# TG 41:3

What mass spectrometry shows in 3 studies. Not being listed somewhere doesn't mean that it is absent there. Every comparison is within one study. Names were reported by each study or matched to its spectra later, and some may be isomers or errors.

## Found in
* liver (Mus musculus)  2 studies
* inguinal adipose tissue (Mus musculus)  1 study
* perigonadal adipose tissue (Mus musculus)  1 study